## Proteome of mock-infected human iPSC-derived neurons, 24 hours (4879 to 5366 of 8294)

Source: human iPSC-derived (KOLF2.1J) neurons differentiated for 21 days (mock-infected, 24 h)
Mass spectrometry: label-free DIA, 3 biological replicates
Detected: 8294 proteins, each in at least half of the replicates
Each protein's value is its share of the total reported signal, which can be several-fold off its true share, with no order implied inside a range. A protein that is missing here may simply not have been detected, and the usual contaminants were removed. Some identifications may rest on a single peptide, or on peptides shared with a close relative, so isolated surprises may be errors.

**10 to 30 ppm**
Disintegrin and metalloproteinase domain-containing protein 9 (ADAM9)
Fatty acyl-CoA reductase 1 (FAR1)
Guanine nucleotide-binding protein G(I)/G(S)/G(O) subunit gamma-12 (GNG12)
Glycerophosphocholine phosphodiesterase GPCPD1 (GPCPD1)
Ubiquitin carboxyl-terminal hydrolase MINDY-1 (MINDY1)
DNA-3-methyladenine glycosylase (MPG)
Large ribosomal subunit protein mL53 (MRPL53)
POZ-, AT hook-, and zinc finger-containing protein 1 (PATZ1)
Neuroendocrine convertase 2 (PCSK2)
Proteasome assembly chaperone 3 (PSMG3)
Protein strawberry notch homolog 1 (SBNO1)
tRNA (guanine(27)-N(2))-dimethyltransferase (TRMT1L)

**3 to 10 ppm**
Mitochondrial potassium channel ATP-binding subunit (ABCB8)
ATP-binding cassette sub-family G member 1 (ABCG1)
Protein ABHD13 (ABHD13)
Ankyrin repeat- and BTB/POZ domain-containing protein 3 (ABTB3)
Actin, cytoplasmic 1 (ACTB)
Adenylate cyclase type 5 (ADCY5)
Adenylate cyclase type 6 (ADCY6)
A-kinase anchor protein 8 (AKAP8)
Dol-P-Man:Man(5)GlcNAc(2)-PP-Dol alpha-1,3-mannosyltransferase (ALG3)
Dolichyl pyrophosphate Man9GlcNAc2 alpha-1,3-glucosyltransferase (ALG6)
Probable RNA/DNA demethylase ALKBH6 (ALKBH6)
N-acetylglucosamine-6-phosphate deacetylase (AMDHD2)
Amphoterin-induced protein 1 (AMIGO1)
Anaphase-promoting complex subunit 5 (ANAPC5)
AP-5 complex subunit beta-1 (AP5B1)
Apoptotic protease-activating factor 1 (APAF1)
DCC-interacting protein 13-beta (APPL2)
Cotranscriptional regulator ARB2A (ARB2A)
AT-rich interactive domain-containing protein 2 (ARID2)
ADP-ribosylation factor-like protein 5B (ARL5B)
Aspartate beta-hydroxylase domain-containing protein 2 (ASPHD2)
Autophagy-related protein 2 homolog A (ATG2A)
Atlastin-3 (ATL3)
Phospholipid-transporting ATPase IH (ATP11A)
ATP synthase peripheral stalk subunit F6, mitochondrial (ATP5PF)
UDP-GalNAc:beta-1,3-N-acetylgalactosaminyltransferase 1 (B3GALNT1)
Bromodomain adjacent to zinc finger domain protein 2A (BAZ2A)
Bromodomain adjacent to zinc finger domain protein 2B (BAZ2B)
Baculoviral IAP repeat-containing protein 2 (BIRC2)
Bridge-like lipid transfer protein family member 1 (BLTP1)
Bridge-like lipid transfer protein family member 3B (BLTP3B)
Integrator complex assembly factor BRAT1 (BRAT1)
Uncharacterized protein C11orf98 (C11orf98)
C2 domain-containing protein 2 (C2CD2)
Voltage-dependent calcium channel gamma-2 subunit (CACNG2)
Calcium/calmodulin-dependent protein kinase type 1 (CAMK1)
Calmodulin-lysine N-methyltransferase (CAMKMT)
Zinc finger protein castor homolog 1 (CASZ1)
E3 ubiquitin-protein ligase Hakai (CBLL1)
3-oxoacyl-[acyl-carrier-protein] reductase (CBR4)
Coiled-coil domain-containing protein 174 (CCDC174)
Coiled-coil domain-containing protein 9 (CCDC9)
Pre-mRNA-processing factor 17 (CDC40)
Cadherin-10 (CDH10)
Histone H3-like centromeric protein A (CENPA)
Chromodomain-helicase-DNA-binding protein 1 (CHD1)
Chromodomain-helicase-DNA-binding protein 3 (CHD3)
Choline/ethanolamine kinase (CHKB)
Chondrolectin (CHODL)
Neuronal acetylcholine receptor subunit alpha-3 (CHRNA3)
Cytosolic iron-sulfur assembly component 2A (CIAO2A)
Cytosolic iron-sulfur assembly component 3 (CIAO3)
Calsyntenin-1 (CLSTN1)
Carboxymethylenebutenolidase homolog (CMBL)
Protein CMSS1 (CMSS1)
COMM domain-containing protein 3 (COMMD3)
COMM domain-containing protein 7 (COMMD7)
Ubiquinone biosynthesis O-methyltransferase, mitochondrial (COQ3)
Cytochrome c oxidase assembly protein COX11, mitochondrial (COX11)
Heme A synthase COX15 (COX15)
Cytochrome c oxidase assembly protein COX18, mitochondrial (COX18)
Carboxypeptidase B (CPB1/CPA1)
Copine-5 (CPNE5/CPNE8)
Carbamoyl-phosphate synthase [ammonia], mitochondrial (CPS1)
Transmembrane ascorbate-dependent reductase CYB561 (CYB561)
Cytochrome b-245 chaperone 1 (CYBC1)
Cytochrome P450 20A1 (CYP20A1)
Cytohesin-1 (CYTH1)
Dystroglycan 1 (DAG1)
DDB1- and CUL4-associated factor 1 (DCAF1)
DDB1- and CUL4-associated factor 5 (DCAF5)
mRNA-decapping enzyme 1B (DCP1B)
DCN1-like protein 3 (DCUN1D3)
2,4-dienoyl-CoA reductase [(3E)-enoyl-CoA-producing], mitochondrial (DECR1)
Deubiquitinase DESI2 (DESI2)
Diacylglycerol O-acyltransferase 1 (DGAT1)
Dihydroorotate dehydrogenase (quinone), mitochondrial (DHODH)
Dehydrogenase/reductase SDR family member 1 (DHRS1)
Dimethyladenosine transferase (DIMT1)
Delta-like protein 3 (DLL3)
Dynein axonemal assembly factor 10 (DNAAF10)
Dynein axonemal assembly factor 5 (DNAAF5)
DnaJ homolog subfamily C member 17 (DNAJC17)
DnaJ homolog subfamily C member 2 (DNAJC2)
DnaJ homolog subfamily C member 30, mitochondrial (DNAJC30)
Deoxynucleotidyltransferase terminal-interacting protein 2 (DNTTIP2)
Double C2-like domain-containing protein beta (DOC2B)
Dedicator of cytokinesis protein 6 (DOCK6)
2-(3-amino-3-carboxypropyl)histidine synthase subunit 2 (DPH2)
Inactive dipeptidyl peptidase 10 (DPP10)
Protein C-mannosyl-transferase DPY19L3 (DPY19L3)
D-aminoacyl-tRNA deacylase 2 (DTD2)
Segment polarity protein dishevelled homolog DVL-2 (DVL2/DVL3)
Cytoplasmic dynein 2 heavy chain 1 (DYNC2H1)
Receptor-binding cancer antigen expressed on SiSo cells (EBAG9)
Probable rRNA-processing protein EBP2 (EBNA1BP2)
Polycomb protein EED (EED)
Histone-lysine N-methyltransferase EHMT2 (EHMT2)
Probable RNA-binding protein EIF1AD (EIF1AD)
eIF-2-alpha kinase GCN2 (EIF2AK4)
Elongin-A (ELOA)
Transcription elongation factor 1 homolog (ELOF1)
Bis(5'-adenosyl)-triphosphatase ENPP4 (ENPP4)
Alpha-endosulfine (ENSA)
Ectonucleoside triphosphate diphosphohydrolase 6 (ENTPD6)
E1A-binding protein p400 (EP400)
Laforin (EPM2A)
General transcription and DNA repair factor IIH helicase/translocase subunit XPB (ERCC3)
DNA repair endonuclease XPF (ERCC4)
Endoplasmic reticulum-Golgi intermediate compartment protein 3 (ERGIC3)
Ethanolamine kinase 1 (ETNK1)
Exosome complex component CSL4 (EXOSC1)
Exosome complex component RRP40 (EXOSC3)
Exosome complex component MTR3 (EXOSC6)
Exostosin-2 (EXT2)
Exostosin-like 3 (EXTL3)
Proteinase-activated receptor 1 (F2R)
40-kDa huntingtin-associated protein (F8A1)
Protein FAM118B (FAM118B)
Protein FAM171A1 (FAM171A1)
Protein FAM177A1 (FAM177A1)
Protein FAM241B (FAM241B)
Protein FAM8A1 (FAM8A1)
Protocadherin Fat 1 (FAT1)
Fibulin-1 (FBLN1)
F-box/WD repeat-containing protein 11 (FBXW11)
rRNA-processing protein FCF1 homolog (FCF1)
F-BAR and double SH3 domains protein 2 (FCHSD2)
Fasciculation and elongation protein zeta-1 (FEZ1)
Folliculin (FLCN)
Choline/ethanolamine transporter FLVCR1 (FLVCR1)
FERM domain-containing protein 5 (FRMD5)
DOMON domain-containing protein FRRS1L (FRRS1L)
Protein furry homolog-like (FRYL)
40S small subunit processome assembly factor 1 (FSAF1)
FXYD domain-containing ion transport regulator 6 (FXYD6)
Frizzled-3 (FZD3)
Gamma-aminobutyric acid receptor subunit gamma-2 (GABRG2)
Galactose-1-phosphate uridylyltransferase (GALT)
GTPase-activating Rap/Ran-GAP domain-like protein 3 (GARNL3)
Transcriptional repressor p66-alpha (GATAD2A)
Glycerophosphodiester phosphodiesterase domain-containing protein 5 (GDPD5)
GDP-D-glucose phosphorylase 1 (GDPGP1)
GDNF family receptor alpha-1 (GFRA1)
Vitamin K-dependent gamma-carboxylase (GGCX)
Guanine nucleotide-binding protein G(I)/G(S)/G(O) subunit gamma-4 (GNG4)
Guanine nucleotide-binding protein-like 3-like protein (GNL3L)
Glucosamine 6-phosphate N-acetyltransferase (GNPNAT1)
Lysosomal cholesterol signaling protein (GPR155)
G-protein coupled receptor family C group 5 member B (GPRC5B)
Glutathione peroxidase 7 (GPX7)
G protein-coupled receptor kinase 4 (GRK4)
G protein-coupled receptor kinase 6 (GRK6)
Metabotropic glutamate receptor 3 (GRM3)
Metabotropic glutamate receptor 8 (GRM8/GRM7)
Glutathione S-transferase C-terminal domain-containing protein (GSTCD)
General transcription factor IIE subunit 1 (GTF2E1)
Guanylate cyclase soluble subunit alpha-1 (GUCY1A1)
Histone deacetylase 1 (HDAC1)
Histone deacetylase 3 (HDAC3)
Histone deacetylase 5 (HDAC5)
Histone deacetylase 8 (HDAC8)
HEAT repeat-containing protein 6 (HEATR6)
Protein HIRA (HIRA)
Porphobilinogen deaminase (HMBS)
Abasic site processing protein HMCES (HMCES)
High mobility group nucleosome-binding domain-containing protein 5 (HMGN5)
Hippocalcin-like protein 4 (HPCAL4)
Hydroxysteroid dehydrogenase-like protein 2 (HSDL2)
U3 small nucleolar ribonucleoprotein protein IMP4 (IMP4)
Inverted formin-2 (INF2)
Inositol polyphosphate 5-phosphatase K (INPP5K)
Integrator complex subunit 13 (INTS13)
Integrator complex subunit 7 (INTS7)
Integrator complex subunit 9 (INTS9)
Inositol hexakisphosphate kinase 1 (IP6K1)
Ras GTPase-activating-like protein IQGAP2 (IQGAP2)
Integrin alpha-6 (ITGA6)
Influenza virus NS1A-binding protein (IVNS1ABP)
Potassium voltage-gated channel subfamily B member 2 (KCNB2/KCNB1)
A-type voltage-gated potassium channel KCND2 (KCND2)
A-type voltage-gated potassium channel KCND3 (KCND3)
Voltage-gated inwardly rectifying potassium channel KCNH2 (KCNH2/KCNH6)
G protein-activated inward rectifier potassium channel 2 (KCNJ6)
Calcium-activated potassium channel subunit alpha-1 (KCNMA1)
BTB/POZ domain-containing protein KCTD8 (KCTD8)
Lysine-specific demethylase 5B (KDM5B)
Lysine-specific demethylase 5C (KDM5C)
Kelch-like ECH-associated protein 1 (KEAP1)
KH domain-containing, RNA-binding, signal transduction-associated protein 2 (KHDRBS2)
Kin of IRRE-like protein 1 (KIRREL1)
Kelch domain-containing protein 8B (KLHDC8B)
Importin subunit alpha-6 (KPNA5)
Ragulator complex protein LAMTOR1 (LAMTOR1)
La-related protein 4 (LARP4)
Lipid droplet assembly factor 1 (LDAF1)
Low-density lipoprotein receptor (LDLR)
Hormone-sensitive lipase (LIPE)
Limb region 1 protein homolog (LMBR1)
LIM domain only protein 3 (LMO3)
Lipoma-preferred partner (LPP)
Lipopolysaccharide-responsive and beige-like anchor protein (LRBA)
Low-density lipoprotein receptor-related protein 8 (LRP8)
Leucine-rich repeat-containing protein 49 (LRRC49)
Lymphocyte antigen 6H (LY6H)
LYR motif-containing protein 1 (LYRM1)
LYR motif-containing protein 4 (LYRM4)
Mitotic spindle assembly checkpoint protein MAD2B (MAD2L2)
Melanoma-associated antigen D1 (MAGED1)
Dolichyl-diphosphooligosaccharide--protein glycosyltransferase subunit MAGT1 (MAGT1)
Mucosa-associated lymphoid tissue lymphoma translocation protein 1 (MALT1)
Mitogen-activated protein kinase 11 (MAPK11)
Mitogen-activated protein kinase 14 (MAPK14)
C-Jun-amino-terminal kinase-interacting protein 2 (MAPK8IP2)
MAP kinase-activated protein kinase 2 (MAPKAPK2)
MAU2 chromatid cohesion factor homolog (MAU2)
Membrane-bound glycerophospholipid O-acyltransferase 2 (MBOAT2)
Mini-chromosome maintenance complex-binding protein (MCMBP)
Mapk-regulated corepressor-interacting protein 1 (MCRIP1)
Mediator of RNA polymerase II transcription subunit 12 (MED12)
Mediator of RNA polymerase II transcription subunit 14 (MED14)
Mediator of RNA polymerase II transcription subunit 16 (MED16)
Mediator of RNA polymerase II transcription subunit 18 (MED18)
Mediator of RNA polymerase II transcription subunit 23 (MED23)
Mediator of RNA polymerase II transcription subunit 27 (MED27)
Multiple epidermal growth factor-like domains protein 8 (MEGF8)
tRNA (guanine-N(7)-)-methyltransferase (METTL1)
RNA N(6)-adenosine-methyltransferase METTL16 (METTL16)
RNA-binding protein MEX3D (MEX3D)
Alpha-1,6-mannosylglycoprotein 6-beta-N-acetylglucosaminyltransferase A (MGAT5)
E3 ubiquitin-protein ligase MIB1 (MIB1)
Mitochondrial intermediate peptidase (MIPEP)
Myeloid leukemia factor 2 (MLF2)
DNA mismatch repair protein Mlh1 (MLH1)
Target of rapamycin complex subunit LST8 (MLST8)
Neprilysin (MME)
Stromelysin-1 (MMP3)
Molybdopterin synthase sulfur carrier subunit (MOCS2)
MORN repeat-containing protein 4 (MORN4)
U3 small nucleolar ribonucleoprotein protein MPP10 (MPHOSPH10)
M-phase phosphoprotein 8 (MPHOSPH8)
Mitochondrial inner membrane protein Mpv17 (MPV17)
Mpv17-like protein 2 (MPV17L2)
Methylthioribose-1-phosphate isomerase (MRI1)
MRN complex-interacting protein (MRNIP)
Large ribosomal subunit protein uL30m (MRPL30)
Large ribosomal subunit protein mL51 (MRPL51)
Myocardin-related transcription factor B (MRTFB/MRTFA/MYOCD)
Myb/SANT-like DNA-binding domain-containing protein 2 (MSANTD2)
Metastasis-associated protein MTA3 (MTA3)
Myotubularin-related protein 12 (MTMR12)
N-alpha-acetyltransferase 16, NatA auxiliary subunit (NAA16)
N-alpha-acetyltransferase 20 (NAA20)
Nibrin (NBN)
NCK-interacting protein with SH3 domain (NCKIPSD)
Nuclear receptor coactivator 2 (NCOA2)
Protein NDRG2 (NDRG2)
NADH dehydrogenase [ubiquinone] 1 alpha subcomplex subunit 3 (NDUFA3)
NADH dehydrogenase (ubiquinone) complex I, assembly factor 6 (NDUFAF6)
Nuclear transcription factor Y subunit gamma (NFYC)
Glycylpeptide N-tetradecanoyltransferase 2 (NMT2)
Nucleolar protein 16 (NOP16)
Probable aminopeptidase NPEPL1 (NPEPL1)
Non-structural maintenance of chromosomes element 1 homolog (NSMCE1)
28S rRNA (cytosine-C(5))-methyltransferase (NSUN5)
Endonuclease III-like protein 1 (NTHL1)
Oxidized purine nucleoside triphosphate hydrolase (NUDT1)
Nucleotide triphosphate diphosphatase NUDT15 (NUDT15)
ADP-ribose pyrophosphatase, mitochondrial (NUDT9)
Prolyl 3-hydroxylase OGFOD1 (OGFOD1)
Noelin-3 (OLFM3)
Oxysterol-binding protein-related protein 7 (OSBPL7)
Protein OSCP1 (OSCP1)
Prolyl 3-hydroxylase 1 (P3H1)
Prolyl 4-hydroxylase subunit alpha-1 (P4HA1)
PALM2-AKAP2 fusion protein (PALM2AKAP2)
Partitioning defective 6 homolog gamma (PARD6G)
Probable proline--tRNA ligase, mitochondrial (PARS2)
Pericentriolar material 1 protein (PCM1)
Calmodulin regulator protein PCP4 (PCP4)
Phosphatidylcholine transfer protein (PCTP)
Choline-phosphate cytidylyltransferase B (PCYT1B)
PDZ domain-containing protein 11 (PDZD11)
Plasmanylethanolamine desaturase 1 (PEDS1)
Peroxisomal membrane protein PEX14 (PEX14)
6-phosphofructo-2-kinase/fructose-2,6-bisphosphatase 2 (PFKFB2)
Phosphoglycerate kinase 2 (PGK2)
PHD finger protein 1 (PHF1)
Phosphorylase b kinase regulatory subunit alpha, liver isoform (PHKA2)
PHD and RING finger domain-containing protein 1 (PHRF1)
Phosphatidylinositol 4-kinase beta (PI4KB)
E3 SUMO-protein ligase PIAS1 (PIAS1)
Phosphatidylinositol 4-phosphate 3-kinase C2 domain-containing subunit alpha (PIK3C2A)
Phosphoinositide 3-kinase regulatory subunit 4 (PIK3R4)
1-phosphatidylinositol 3-phosphate 5-kinase (PIKFYVE)
1-phosphatidylinositol 4,5-bisphosphate phosphodiesterase eta-2 (PLCH2)
Pleckstrin homology domain-containing family H member 3 (PLEKHH3)
Pleckstrin homology domain-containing family O member 1 (PLEKHO1)
Plastin-3 (PLS3)
Paraneoplastic antigen-like protein 8B (PNMA8B)
GDP-fucose protein O-fucosyltransferase 2 (POFUT2)
DNA polymerase delta catalytic subunit (POLD1)
Serum paraoxonase/arylesterase 2 (PON2)
Ribonuclease P protein subunit p29 (POP4)
Ribonuclease P protein subunit p20 (POP7)
Protein-serine O-palmitoleoyltransferase porcupine (PORCN)
Liprin-beta-1 (PPFIBP1/PPFIBP2)
Protein phosphatase inhibitor 2 (PPP1R2)
Protein phosphatase 1 regulatory subunit 3E (PPP1R3E)
Serine/threonine-protein phosphatase 4 regulatory subunit 2 (PPP4R2)
Phosphatidylinositol 3,4,5-trisphosphate-dependent Rac exchanger 1 protein (PREX1)
DNA primase small subunit (PRIM1)
Protein arginine N-methyltransferase 8 (PRMT8)
Protein prune homolog 2 (PRUNE2)
Pentatricopeptide repeat-containing protein 1, mitochondrial (PTCD1)
Prostate tumor-overexpressed gene 1 protein (PTOV1/MED25)
Receptor-type tyrosine-protein phosphatase eta (PTPRJ)
Receptor-type tyrosine-protein phosphatase N2 (PTPRN2)
Ras-related protein Rab-13 (RAB13)
Ras-related protein Rab-27B (RAB27B)
Prenylated Rab acceptor protein 1 (RABAC1)
Rab GTPase-binding effector protein 2 (RABEP2)
Retinoic acid-induced protein 1 (RAI1)
Ral GTPase-activating protein subunit alpha-2 (RALGAPA2)
Retinoblastoma-associated protein (RB1)
RB-associated KRAB zinc finger protein (RBAK/ZNF22/ZNF605/…)
E3 ubiquitin-protein ligase RBBP6 (RBBP6)
RNA binding protein fox-1 homolog 3 (RBFOX3)
Probable RNA-binding protein 19 (RBM19)
RNA-binding protein 27 (RBM27)
RNA-binding protein 34 (RBM34)
Roquin-1 (RC3H1)
Calcipressin-1 (RCAN1)
Calcipressin-3 (RCAN3)
CAAX prenyl protease 2 (RCE1)
REST corepressor 3 (RCOR3)
Receptor expression-enhancing protein 6 (REEP6)
Regulator of G-protein signaling 10 (RGS10)
2-iminobutanoate/2-iminopropanoate deaminase (RIDA)
Serine/threonine-protein kinase RIO1 (RIOK1)
E3 ubiquitin-protein transferase RMND5A (RMND5A)
E3 ubiquitin-protein ligase RNF126 (RNF126)
RING finger protein 150 (RNF150)
E3 ubiquitin-protein ligase NRDP1 (RNF41)
Rabphilin-3A (RPH3A)
Ribosomal protein S6 kinase delta-1 (RPS6KC1)
Ribosomal RNA-processing protein 8 (RRP8)
Protein SAAL1 (SAAL1)
Protein Smaug homolog 2 (SAMD4B)
Sphingomyelin synthase-related protein 1 (SAMD8)
SANT and BTB domain regulator of class switch recombination (SANBR)
Store-operated calcium entry-associated regulatory factor (SARAF)
Sex comb on midleg-like protein 2 (SCML2)
Sodium channel regulatory subunit beta-2 (SCN2B)
Retinoid-inducible serine carboxypeptidase (SCPEP1)
Signal peptide, CUB and EGF-like domain-containing protein 1 (SCUBE1)
Signal peptide, CUB and EGF-like domain-containing protein 3 (SCUBE3)
Stromal cell-derived factor 2-like protein 1 (SDF2L1)
Sentrin-specific protease 8 (SENP8)
Selenide, water dikinase 2 (SEPHS2)
Serine incorporator 5 (SERINC5)
Sestrin-2 (SESN2/SESN3)
SAGA-associated factor 29 (SGF29)
Sphingosine-1-phosphate phosphatase 1 (SGPP1)
Small G protein signaling modulator 2 (SGSM2)
Endophilin-A3 (SH3GL3)
SHC-transforming protein 2 (SHC2)
SH2 domain-containing adapter protein F (SHF)
Serine/threonine-protein kinase SIK3 (SIK3)
Paired amphipathic helix protein Sin3b (SIN3B)
Signal-induced proliferation-associated 1-like protein 3 (SIPA1L3)
NAD-dependent protein deacetylase sirtuin-1 (SIRT1)
Solute carrier family 25 member 33 (SLC25A33)
Mitochondrial glutathione transporter SLC25A40 (SLC25A40)
Solute carrier family 25 member 53 (SLC25A53)
Zinc transporter 6 (SLC30A6)
Acetyl-coenzyme A transporter 1 (SLC33A1)
Sugar phosphate exchanger 3 (SLC37A3)
Kanadaptin (SLC4A1AP)
Solute carrier family 52, riboflavin transporter, member 2 (SLC52A2/SLC52A1)
Sodium-dependent neutral amino acid transporter SLC6A17 (SLC6A17)
Structural maintenance of chromosomes protein 2 (SMC2)
Structural maintenance of chromosomes protein 5 (SMC5)
Essential MCU regulator, mitochondrial (SMDT1)
Nonsense-mediated mRNA decay factor SMG5 (SMG5)
Telomerase-binding protein EST1A (SMG6)
Synaptosomal-associated protein 29 (SNAP29)
Synaptosomal-associated protein 47 (SNAP47)
VPS10 domain-containing receptor SorCS3 (SORCS3)
Sperm-associated antigen 7 (SPAG7)
Spermatogenesis-associated serine-rich protein 2 (SPATS2)
S1 RNA-binding domain-containing protein 1 (SRBD1)
Sterol regulatory element-binding protein 2 (SREBF2)
Protein phosphatase Slingshot homolog 1 (SSH1)
AMSH-like protease (STAMBPL1)
StAR-related lipid transfer protein 7, mitochondrial (STARD7)
Stathmin-3 (STMN3)
Steryl-sulfatase (STS)
Syntaxin-10 (STX10)
Syntaxin-6 (STX6)
Surfeit locus protein 2 (SURF2)
Ras/Rap GTPase-activating protein SynGAP (SYNGAP1)
Transport and Golgi organization protein 6 homolog (TANGO6)
TBC1 domain family member 22B (TBC1D22B)
TATA box-binding protein-like 2 (TBPL2/TBP)
Teneurin-3 (TENM3)
Testis-expressed protein 264 (TEX264)
Thrombospondin-1 (THBS1)
Mitochondrial import inner membrane translocase subunit Tim13 (TIMM13)
Thymidine kinase 2, mitochondrial (TK2)
Talin-1 (TLN1)
Translation machinery-associated protein 16 (TMA16)
Transmembrane protein 106B (TMEM106B)
Transmembrane protein 115 (TMEM115)
Transmembrane protein 120B (TMEM120B)
Complex I assembly factor TMEM126B, mitochondrial (TMEM126B)
Transmembrane protein 164 (TMEM164)
Transmembrane protein 181 (TMEM181)
Transmembrane protein 192 (TMEM192)
Transmembrane protein 214 (TMEM214)
Membralin (TMEM259)
Transmembrane protein 41A (TMEM41A)
Proton-transporting V-type ATPase complex assembly regulator TMEM9 (TMEM9)
Tensin-1 (TNS1)
Trophoblast glycoprotein-like (TPBGL)
Tubulin polyglutamylase complex subunit 1 (TPGS1)
Tubulin polyglutamylase complex subunit 2 (TPGS2)
Protein-tyrosine sulfotransferase 1 (TPST1)
Tripartite motif-containing protein 26 (TRIM26)
Zinc finger protein RFP (TRIM27)
tRNA (guanine(10)-N(2))-methyltransferase TRMT11 (TRMT11)
tRNA (uracil-5-)-methyltransferase homolog A (TRMT2A)
TSC22 domain family protein 1 (TSC22D1)
Testis-specific Y-encoded protein 8 (TSPY8/TSPY4/TSPY3/…)
Tau-tubulin kinase 2 (TTBK2)
Tetratricopeptide repeat protein 13 (TTC13)
Tetratricopeptide repeat protein 9B (TTC9B)
TELO2-interacting protein 1 homolog (TTI1)
Titin (TTN/ZC3H13)
Alpha-tocopherol transfer protein-like (TTPAL)
Tubby protein homolog (TUB)
Gamma-tubulin complex component 4 (TUBGCP4)
Thioredoxin domain-containing protein 16 (TXNDC16)
tRNA wybutosine-synthesizing protein 5 (TYW5)
Ubiquitin-conjugating enzyme E2 A (UBE2A)
Ubiquitin-conjugating enzyme E2 H (UBE2H)
Ubiquitin-conjugating enzyme E2 J2 (UBE2J2)
E3 ubiquitin-protein ligase UBR5 (UBR5)
Putative E3 ubiquitin-protein ligase UBR7 (UBR7)
UBX domain-containing protein 2B (UBXN2B)
Ceramide glucosyltransferase (UGCG)
E3 ubiquitin-protein ligase UHRF2 (UHRF2)
Serine/threonine-protein kinase ULK1 (ULK1)
Uracil phosphoribosyltransferase homolog (UPRT)
Ubiquitin carboxyl-terminal hydrolase 13 (USP13)
Ubiquitin carboxyl-terminal hydrolase 25 (USP25)
Ubiquitin carboxyl-terminal hydrolase 46 (USP46)
U3 small nucleolar RNA-associated protein 14 homolog A (UTP14A)
Something about silencing protein 10 (UTP3)
U3 small nucleolar RNA-associated protein 6 homolog (UTP6)
Vesicle-associated membrane protein 7 (VAMP7)
Valine--tRNA ligase, mitochondrial (VARS2)
Vacuolar protein sorting-associated protein 72 homolog (VPS72)
tRNA (guanine-N(7)-)-methyltransferase non-catalytic subunit WDR4 (WDR4)
WD repeat-containing protein 81 (WDR81)
Wolframin (WFS1)
Telomerase Cajal body protein 1 (WRAP53)
Pre-mRNA-splicing regulator WTAP (WTAP)
XK-related protein 6 (XKR6)
Xylosyltransferase 1 (XYLT1)
YEATS domain-containing protein 4 (YEATS4)
Protein YIPF6 (YIPF6)
Palmitoyltransferase ZDHHC3 (ZDHHC3)
Zinc finger FYVE domain-containing protein 9 (ZFYVE9)
Zinc finger protein 618 (ZNF618)
Cytoplasmic 60S subunit biogenesis factor ZNF622 (ZNF622)